Mouse embryonic stem cells one day after transfer from 2i/LIF to serum/LIF [1-287 of 863]

Ground-state mouse E14Tg2a embryonic stem cells grown in 2i/LIF (MEK and GSK3 inhibitors plus LIF) were moved into serum/LIF medium for one day. They were compared with cells that stayed in 2i/LIF. Withdrawing the inhibitors reactivates MEK/ERK signalling and GSK3, which starts the exit from the ground state.

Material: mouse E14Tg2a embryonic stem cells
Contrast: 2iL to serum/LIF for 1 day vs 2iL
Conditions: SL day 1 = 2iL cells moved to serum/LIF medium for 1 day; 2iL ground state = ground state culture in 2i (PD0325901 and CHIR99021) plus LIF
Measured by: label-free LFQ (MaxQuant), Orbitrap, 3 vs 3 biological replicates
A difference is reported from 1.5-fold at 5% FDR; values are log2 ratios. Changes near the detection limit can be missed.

Of 4409 proteins compared, 417 were higher and 446 lower in “SL day 1” than in “2iL ground state”.

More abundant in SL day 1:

| gene name | protein name | log2 ratio | same direction in |
| --- | --- | --- | --- |
| S100a6 | Protein S100-A6 | +6.4 | 3/3 |
| Dnmt3l | DNA (cytosine-5)-methyltransferase 3-like | +6.2 | 3/3 |
| Dnmt3b | DNA (cytosine-5)-methyltransferase 3B | +5.7 | 3/3 |
| Dnmt3a | DNA (cytosine-5)-methyltransferase 3A | +5.1 | 3/3 |
| Peg10 | Retrotransposon-derived protein PEG10 | +5.0 | 3/3 |
| S100a10 | Protein S100-A10 | +4.5 | 3/3 |
| Lrp2 | Low-density lipoprotein receptor-related protein 2 | +4.1 | 3/3 |
| Nefm | Neurofilament medium polypeptide | +3.9 | 3/3 |
| Noct | Nocturnin | +3.7 | 3/3 |
| Bcar1 | Breast cancer anti-estrogen resistance protein 1 | +3.4 | 3/3 |
| Anxa2 | Annexin A2 | +3.4 | 3/3 |
| Aspa | Aspartoacylase | +3.1 | 3/3 |
| Ca2 | Carbonic anhydrase 2 | +3.0 | 3/3 |
| Plec | Plectin | +3.0 | 3/3 |
| Pnp | Purine nucleoside phosphorylase | +3.0 | 3/3 |
| Anxa1 | Annexin A1 | +2.8 | 3/3 |
| Lgals3 | Galectin-3 | +2.7 | 3/3 |
| Gprc5a | Retinoic acid-induced protein 3 | +2.7 | 3/3 |
| Eras | GTPase ERas | +2.6 | 3/3 |
| Emb | Embigin | +2.6 | 3/3 |
| Podxl | Podocalyxin | +2.6 | 3/3 |
| Folr1 | Folate receptor alpha | +2.6 | 3/3 |
| Basp1 | Brain acid soluble protein 1 | +2.5 | 3/3 |
| Eppk1 | Epiplakin | +2.4 | 3/3 |
| Lin28a | Protein lin-28 homolog A | +2.4 | 3/3 |
| Sparc | SPARC | +2.4 | 3/3 |
| Plin2 | Perilipin-2 | +2.3 | 3/3 |
| Znrd2 | Protein ZNRD2 | +2.3 | 3/3 |
| Tax1bp1 | Tax1-binding protein 1 homolog | +2.3 | 3/3 |
| Gsto1 | Glutathione S-transferase omega-1 | +2.2 | 3/3 |
| Lire1 | LINE-1 retrotransposable element ORF1 protein | +2.2 | 3/3 |
| Smtn | Smoothelin | +2.1 | 3/3 |
| Gm17386 |  | +2.1 | 3/3 |
| Erf | ETS domain-containing transcription factor ERF | +2.1 | 3/3 |
| Krt19 | Keratin, type I cytoskeletal 19 | +2.1 | 3/3 |
| Epha2 | Ephrin type-A receptor 2 | +2.0 | 3/3 |
| Rbpj | Recombining binding protein suppressor of hairless | +2.0 | 3/3 |
| Itga3 | Integrin alpha-3 | +2.0 | 3/3 |
| Nudt9 | ADP-ribose pyrophosphatase, mitochondrial | +2.0 | 3/3 |
| Utf1 | Undifferentiated embryonic cell transcription factor 1 | +1.9 | 3/3 |
| Gng2 | Guanine nucleotide-binding protein G(I)/G(S)/G(O) subunit gamma-2 | +1.9 | 3/3 |
| Lama1 | Laminin subunit alpha-1 | +1.9 | 3/3 |
| Actbl2 | Beta-actin-like protein 2 | +1.9 | 2/2 |
| Tns3 | Tensin-3 | +1.9 | 3/3 |
| Cgn | Cingulin | +1.9 | 3/3 |
| Nefh | Neurofilament heavy polypeptide | +1.9 | 3/3 |
| Sfn | 14-3-3 protein sigma | +1.9 | 3/3 |
| Lmo7 | LIM domain only 7 | +1.9 | 3/3 |
| Cdc20 | Cell division cycle protein 20 homolog | +1.9 | 3/3 |
| Pdlim7 | PDZ and LIM domain protein 7 | +1.9 | 3/3 |
| Agpat2 | 1-acyl-sn-glycerol-3-phosphate acyltransferase beta | +1.8 | 3/3 |
| Capg | Macrophage-capping protein | +1.8 | 3/3 |
| Slc7a3 | Cationic amino acid transporter 3 | +1.8 | 3/3 |
| Piezo1 | Piezo-type mechanosensitive ion channel component 1 | +1.8 | 3/3 |
| L1td1 | LINE-1 type transposase domain-containing protein 1 | +1.8 | 3/3 |
| Atp1b3 | Sodium/potassium-transporting ATPase subunit beta-3 | +1.7 | 3/3 |
| Atl2 | Atlastin-2 | +1.7 | 3/3 |
| Nudt5 | ADP-sugar pyrophosphatase | +1.7 | 3/3 |
| Cnn2 | Calponin-2 | +1.7 | 3/3 |
| Baz1a | Bromodomain adjacent to zinc finger domain protein 1A | +1.6 | 3/3 |
| Fbxo6 | F-box only protein 6 | +1.6 | 3/3 |
| Hmces | Abasic site processing protein HMCES | +1.6 | 3/3 |
| Myo1c | Unconventional myosin-Ic | +1.6 | 3/3 |
| Arhgap32 | Rho GTPase-activating protein 32 | +1.6 | 3/3 |
| Phf6 | PHD finger protein 6 | +1.6 | 3/3 |
| Jarid2 | Protein Jumonji | +1.5 | 3/3 |
| Mkln1 | Muskelin | +1.5 | 3/3 |
| Crmp1 | Dihydropyrimidinase-related protein 1 | +1.5 | 3/3 |
| Krt8 | Keratin, type II cytoskeletal 8 | +1.5 | 3/3 |
| Bcam | Basal cell adhesion molecule | +1.4 | 3/3 |
| Snap47 | Synaptosomal-associated protein 47 | +1.4 | 3/3 |
| Bcl2l1 | Bcl-2-like protein 1 | +1.4 | 2/2 |

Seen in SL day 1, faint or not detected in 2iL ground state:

| symbol | protein | replicates detected |
| --- | --- | --- |
| Flnc | Filamin-C | 3/3 |
| Anxa3 | Annexin A3 | 3/3 |
| Lama5 | Laminin subunit alpha-5 | 3/3 |
| Enox1 | Ecto-NOX disulfide-thiol exchanger 1 | 3/3 |
| Gja1 | Gap junction alpha-1 protein | 3/3 |
| Arhgdib | Rho GDP-dissociation inhibitor 2 | 3/3 |
| Col18a1 | Collagen alpha-1(XVIII) chain | 3/3 |
| Enpp3 | Ectonucleotide pyrophosphatase/phosphodiesterase family member 3 | 3/3 |
| Lamtor3 | Ragulator complex protein LAMTOR3 | 3/3 |
| Gsn | Gelsolin | 3/3 |
| Slc7a7 | Y+L amino acid transporter 1 | 3/3 |
| Zyx | Zyxin | 3/3 |
| Gadd45gip1 | Large ribosomal subunit protein mL64 | 3/3 |
| Obsl1 | Obscurin-like protein 1 | 3/3 |
| Odc1 | Ornithine decarboxylase | 3/3 |
| Slc39a7 | Zinc transporter SLC39A7 | 3/3 |
| Slc38a4 | Sodium-coupled neutral amino acid transporter 4 | 3/3 |
| Pxn | Paxillin | 3/3 |
| Mtcl3 | Microtubule cross-linking factor 3 | 3/3 |
| Knstrn | Small kinetochore-associated protein | 3/3 |
| Bex1 | Protein BEX1 | 3/3 |
| Akirin2 | Akirin-2 | 3/3 |
| Itga5 | Integrin alpha-5 | 3/3 |
| Plaur | Urokinase plasminogen activator surface receptor | 3/3 |
| Skp2 | S-phase kinase-associated protein 2 | 3/3 |
| Pex13 | Peroxisomal membrane protein PEX13 | 3/3 |
| Spry4 | Protein sprouty homolog 4 | 3/3 |
| Capn2 | Calpain-2 catalytic subunit | 3/3 |
| S100a13 | Protein S100-A13 | 3/3 |
| Fat1 | FAT atypical cadherin 1 | 3/3 |
| Gng12 | Guanine nucleotide-binding protein G(I)/G(S)/G(O) subunit gamma-12 | 3/3 |
| Crym | Ketimine reductase mu-crystallin | 3/3 |
| Ptk2b | Protein-tyrosine kinase 2-beta | 3/3 |
| Def6 | Differentially expressed in FDCP 6 | 3/3 |
| Tbc1d10a | TBC1 domain family member 10A | 3/3 |
| Anpep | Aminopeptidase N | 3/3 |
| Clk1/Clk4 | Dual specificity protein kinase CLK1 | 3/3 |
| Blvra | Biliverdin reductase A | 3/3 |
| Nav1 | Neuron navigator 1 | 3/3 |
| Trip6 | Thyroid receptor-interacting protein 6 | 3/3 |
| Esrp1 | Epithelial splicing regulatory protein 1 | 3/3 |
| Slc38a2 | Sodium-coupled neutral amino acid symporter 2 | 3/3 |
| Rarg | Retinoic acid receptor gamma | 3/3 |
| Mrpl35 | Large ribosomal subunit protein bL35m | 3/3 |
| Id1 | DNA-binding protein inhibitor ID-1 | 3/3 |
| Slc38a1 | Sodium-coupled neutral amino acid symporter 1 | 3/3 |
| Klc2 | Kinesin light chain 2 | 3/3 |
| Znhit2 | Zinc finger HIT domain-containing protein 2 | 3/3 |
| Pgs1 | CDP-diacylglycerol--glycerol-3-phosphate 3-phosphatidyltransferase, mitochondrial | 3/3 |
| Ppp1r18 | Phostensin | 3/3 |
| Plekha5 | Pleckstrin homology domain containing, family A member 5 | 3/3 |
| Sap30l | Histone deacetylase complex subunit SAP30L | 3/3 |
| Gpr107 | Protein GPR107 | 3/3 |
| Trim44 | Tripartite motif-containing protein 44 | 3/3 |
| Sytl2 | Synaptotagmin-like protein 2 | 3/3 |
| Rabgef1 | Rab5 GDP/GTP exchange factor | 3/3 |
| Znf518b | Zinc finger protein 518B | 3/3 |
| Cryab | Alpha-crystallin B chain | 3/3 |
| Zmym3 | Zinc finger MYM-type protein 3 | 3/3 |
| Arhgap19 | Rho GTPase-activating protein 19 | 3/3 |
| Rab3ip | Rab-3A-interacting protein | 3/3 |
| Zscan4f/Zscan4c | Zinc finger and SCAN domain containing protein 4F | 3/3 |
| Ak6 | Adenylate kinase isoenzyme 6 | 3/3 |
| 2200002D01Rik | RIKEN cDNA 2200002D01 gene | 3/3 |
| Tnip1 | TNFAIP3-interacting protein 1 | 3/3 |
| Nfkb2 | Nuclear factor NF-kappa-B p100 subunit | 3/3 |
| Vps41 | Vacuolar protein sorting-associated protein 41 homolog | 3/3 |
| Dcaf4 | DDB1- and CUL4-associated factor 4 | 3/3 |
| Kctd20 | BTB/POZ domain-containing protein KCTD20 | 3/3 |
| Tspan9 | Tetraspanin-9 | 3/3 |

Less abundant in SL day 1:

| symbol | description | log2 ratio | same direction in |
| --- | --- | --- | --- |
| Mt1 | Metallothionein-1 | -3.5 | 3/3 |
| Ehhadh | Peroxisomal bifunctional enzyme | -3.2 | 3/3 |
| Pdp2 | [Pyruvate dehydrogenase [acetyl-transferring]]-phosphatase 2, mitochondrial | -2.9 | 3/3 |
| Crip1 | Cysteine-rich protein 1 | -2.8 | 3/3 |
| Alg13 | UDP-N-acetylglucosamine transferase subunit ALG13 | -2.6 | 3/3 |
| Ptgfrn | Prostaglandin F2 receptor negative regulator | -2.6 | 3/3 |
| Gpx2 | Glutathione peroxidase 2 | -2.5 | 3/3 |
| M1ap | Meiosis 1 arrest protein | -2.5 | 3/3 |
| Scd2 | Stearoyl-CoA desaturase 2 | -2.3 | 3/3 |
| Lamp2 | Lysosome-associated membrane glycoprotein 2 | -2.3 | 3/3 |
| Cbr3 | Carbonyl reductase [NADPH] 3 | -2.2 | 3/3 |
| Rab11fip5 | Rab11 family-interacting protein 5 | -2.2 | 3/3 |
| Palld | Palladin | -2.1 | 3/3 |
| Sh3bp1 | SH3 domain-binding protein 1 | -2.1 | 3/3 |
| Lima1 | LIM domain and actin-binding protein 1 | -2.0 | 3/3 |
| Rnf213 | E3 ubiquitin-protein ligase RNF213 | -2.0 | 3/3 |
| Fam25a | Protein FAM25A | -2.0 | 3/3 |
| Glb1 | Beta-galactosidase | -1.9 | 3/3 |
| Serpinb1a | Leukocyte elastase inhibitor A | -1.9 | 3/3 |
| Hexb | Beta-hexosaminidase subunit beta | -1.9 | 3/3 |
| Aldh1l1 | Cytosolic 10-formyltetrahydrofolate dehydrogenase | -1.9 | 3/3 |
| Ogfod3 | 2-oxoglutarate and iron-dependent oxygenase domain-containing protein 3 | -1.9 | 3/3 |
| Smtnl2 | Smoothelin-like protein 2 | -1.8 | 3/3 |
| Bcl2l14 | Apoptosis facilitator Bcl-2-like protein 14 | -1.8 | 2/2 |
| Ftl1 | Ferritin light chain 1 | -1.8 | 3/3 |
| Plbd2 | Putative phospholipase B-like 2 | -1.8 | 3/3 |
| Cpt1a | Carnitine O-palmitoyltransferase 1, liver isoform | -1.8 | 3/3 |
| Atox1 | Copper transport protein ATOX1 | -1.7 | 2/2 |
| Pir | Pirin | -1.7 | 3/3 |
| Spart | Spartin | -1.7 | 3/3 |
| H6pd | GDH/6PGL endoplasmic bifunctional protein | -1.7 | 2/2 |
| Deptor | DEP domain-containing mTOR-interacting protein | -1.7 | 3/3 |
| Mt2 | Metallothionein-2 | -1.7 | 3/3 |
| Dock1 | Dedicator of cytokinesis protein 1 | -1.7 | 3/3 |
| Ephx2 | Bifunctional epoxide hydrolase 2 | -1.7 | 3/3 |
| Decr2 | Peroxisomal 2,4-dienoyl-CoA reductase [(3E)-enoyl-CoA-producing] | -1.7 | 3/3 |
| Lcp1 | Plastin-2 | -1.7 | 3/3 |
| Hmgn2 | Non-histone chromosomal protein HMG-17 | -1.7 | 2/2 |
| Psme2 | Proteasome activator complex subunit 2 | -1.6 | 3/3 |
| Cat | Catalase | -1.6 | 3/3 |
| Cmtm7 | CKLF-like MARVEL transmembrane domain-containing protein 7 | -1.6 | 2/2 |
| Elf2 | ETS-related transcription factor Elf-2 | -1.5 | 3/3 |
| 5730507C01Rik | RIKEN cDNA 5730507C01 gene | -1.5 | 3/3 |
| Map2k6 | Dual specificity mitogen-activated protein kinase kinase 6 | -1.5 | 3/3 |
| Acss1 | Acetyl-coenzyme A synthetase 2-like, mitochondrial | -1.5 | 2/2 |
| Mboat7 | Membrane-bound acylglycerophosphatidylinositol O-acyltransferase MBOAT7 | -1.5 | 2/2 |
| Sccpdh | Saccharopine dehydrogenase-like oxidoreductase | -1.5 | 2/2 |
| Nqo1 | NAD(P)H dehydrogenase [quinone] 1 | -1.5 | 3/3 |
| Oat | Ornithine aminotransferase, mitochondrial | -1.4 | 3/3 |
| Slfn9 | Schlafen family member 9 | -1.4 | 3/3 |
| Hk1 | Hexokinase-1 | -1.4 | 3/3 |
| Decr1 | 2,4-dienoyl-CoA reductase [(3E)-enoyl-CoA-producing], mitochondrial | -1.4 | 2/2 |
| Bdh1 | D-beta-hydroxybutyrate dehydrogenase, mitochondrial | -1.4 | 3/3 |
| Pdcd4 | Programmed cell death protein 4 | -1.4 | 3/3 |
| Gm2a | Ganglioside GM2 activator | -1.4 | 2/2 |
| Add1 | Alpha-adducin | -1.4 | 3/3 |
| Slc2a3 | Solute carrier family 2, facilitated glucose transporter member 3 | -1.4 | 3/3 |
| Dpysl2 | Dihydropyrimidinase-related protein 2 | -1.4 | 3/3 |
| Chmp4c | Charged multivesicular body protein 4c | -1.4 | 2/2 |
| Msi1 | RNA-binding protein Musashi homolog 1 | -1.3 | 3/3 |
| Oas1a | 2'-5'-oligoadenylate synthase 1A | -1.3 | 3/3 |
| Mettl1 | tRNA (guanine-N(7)-)-methyltransferase | -1.3 | 3/3 |
| Capn1 | Calpain-1 catalytic subunit | -1.3 | 3/3 |
| Igf2bp3 | Insulin-like growth factor 2 mRNA-binding protein 3 | -1.3 | 3/3 |
| Gstm2 | Glutathione S-transferase Mu 2 | -1.3 | 3/3 |
| Galnt2 | Polypeptide N-acetylgalactosaminyltransferase 2 | -1.3 | 3/3 |
| Dhcr7 | 7-dehydrocholesterol reductase | -1.3 | 3/3 |
| Tdh | L-threonine 3-dehydrogenase, mitochondrial | -1.3 | 3/3 |
| Tdrp | Testis development-related protein | -1.3 | 3/3 |
| Chek2 | Serine/threonine-protein kinase Chk2 | -1.3 | 3/3 |
| Fabp3 | Fatty acid-binding protein, heart | -1.3 | 3/3 |
| Ptgr1 | Prostaglandin reductase 1 | -1.3 | 3/3 |

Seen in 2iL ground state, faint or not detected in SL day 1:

| gene | protein | replicates detected |
| --- | --- | --- |
| Prps1l1 | Ribose-phosphate pyrophosphokinase | 3/3 |
| Kit | Mast/stem cell growth factor receptor Kit | 3/3 |
| Ctsc | Dipeptidyl peptidase 1 | 3/3 |
| Carhsp1 | Calcium-regulated heat stable protein 1 | 3/3 |
| Ifitm2 | Interferon-induced transmembrane protein 2 | 3/3 |
| Gstm3 | Glutathione S-transferase Mu 3 | 3/3 |
| Hmgcl | Hydroxymethylglutaryl-CoA lyase, mitochondrial | 3/3 |
| Slc31a1 | High affinity copper uptake protein 1 | 3/3 |
| Plscr1 | Phospholipid scramblase 1 | 3/3 |
| Fads1 | Acyl-CoA (8-3)-desaturase | 3/3 |
| Nanog | Homeobox protein NANOG | 3/3 |
| Itsn1 | Intersectin-1 | 3/3 |
| Dda1 | DET1- and DDB1-associated protein 1 | 3/3 |
| Dpp7 | Dipeptidyl peptidase 2 | 3/3 |
| Scly | Selenocysteine lyase | 3/3 |
| Dppa3 | Developmental pluripotency-associated protein 3 | 3/3 |
| Ticrr | Treslin | 3/3 |
| Jakmip1 | Janus kinase and microtubule-interacting protein 1 | 3/3 |
| Mlh1 | DNA mismatch repair protein Mlh1 | 3/3 |
| Keap1 | Kelch-like ECH-associated protein 1 | 3/3 |
| Fam98c | Family with sequence similarity 98, member C | 3/3 |
| Hira | Protein HIRA | 3/3 |
| Kank2 | KN motif and ankyrin repeat domain-containing protein 2 | 3/3 |
| Cnpy4 | Protein canopy homolog 4 | 3/3 |
| Ormdl2 | ORM1-like protein 2 | 3/3 |
| Meaf6 | Chromatin modification-related protein MEAF6 | 3/3 |
| Washc3 | WASH complex subunit 3 | 3/3 |
| Strn4 | Striatin-4 | 3/3 |
| Nsmce1 | Non-structural maintenance of chromosomes element 1 homolog | 3/3 |
| Dclk2 | Serine/threonine-protein kinase DCLK2 | 3/3 |
| Elmo2 | Engulfment and cell motility protein 2 | 3/3 |
| Eci2 | Enoyl-CoA delta isomerase 2 | 3/3 |
| Naga | Alpha-N-acetylgalactosaminidase | 3/3 |
| Zfp809 | Zinc finger protein 809 | 3/3 |
| Lpar1 | Lysophosphatidic acid receptor 1 | 3/3 |
| Raph1 | Ras association (RalGDS/AF-6) and pleckstrin homology domains 1 | 3/3 |
| Dyrk1a | Dual specificity tyrosine-phosphorylation-regulated kinase 1A | 3/3 |
| Bard1 | BRCA1-associated RING domain protein 1 | 3/3 |
| Diaph2 | Protein diaphanous homolog 2 | 3/3 |
| Hsf2bp | Heat shock factor 2-binding protein | 3/3 |
| Erich1 | Glutamate rich 1 | 3/3 |
| Gys1 | Glycogen [starch] synthase, muscle | 3/3 |
| Gprasp1 | G-protein coupled receptor-associated sorting protein 1 | 3/3 |
| Pole2 | DNA polymerase epsilon subunit 2 | 3/3 |
| Ptprf | Receptor-type tyrosine-protein phosphatase F | 3/3 |
| Nol12 | Nucleolar protein 12 | 3/3 |
| Mapda | N6-Methyl-AMP deaminase | 3/3 |
| Aurkc | Aurora kinase C | 3/3 |
| Gmeb2 | Glucocorticoid modulatory element-binding protein 2 | 3/3 |
| Mvk | Mevalonate kinase | 3/3 |
| Dffa | DNA fragmentation factor subunit alpha | 3/3 |
| Dhx32 | Putative pre-mRNA-splicing factor ATP-dependent RNA helicase DHX32 | 3/3 |
| Ndufaf4 | NADH dehydrogenase [ubiquinone] 1 alpha subcomplex assembly factor 4 | 3/3 |
| Mras | Ras-related protein M-Ras | 3/3 |
| Fastkd5 | FAST kinase domain-containing protein 5, mitochondrial | 3/3 |
| Slc15a1 | Solute carrier family 15 member 1 | 3/3 |
| Ssna1 | Microtubule nucleation factor SSNA1 | 3/3 |
| Pars2 | Probable proline--tRNA ligase, mitochondrial | 3/3 |
| Epb41l5 | Band 4.1-like protein 5 | 3/3 |
| Trappc13 | Trafficking protein particle complex subunit 13 | 3/3 |
| Slc6a8 | Sodium- and chloride-dependent creatine transporter 1 | 3/3 |
| Ephb4 | Ephrin type-B receptor 4 | 3/3 |
| Jak3 | Tyrosine-protein kinase JAK3 | 3/3 |
| Fcho2 | F-BAR domain only protein 2 | 3/3 |
| Avl9 | Late secretory pathway protein AVL9 homolog | 3/3 |
| Setd6 | N-lysine methyltransferase SETD6 | 3/3 |
| Fbxw9 | F-box/WD repeat-containing protein 9 | 3/3 |
| Stat2 | Signal transducer and activator of transcription 2 | 3/3 |
| Trappc6b | Trafficking protein particle complex subunit 6B | 3/3 |
| Clcn3 | H(+)/Cl(-) exchange transporter 3 | 3/3 |
| Tfap2c | Transcription factor AP-2 gamma | 3/3 |
| Gls2 | Glutaminase liver isoform, mitochondrial | 3/3 |
| Arid3b | AT-rich interactive domain-containing protein 3B | 3/3 |

S100A6 and the de novo methyltransferases Dnmt3l, Dnmt3b and Dnmt3a already rise strongly within a day. Metallothionein-1 and the peroxisomal enzyme Ehhadh fall.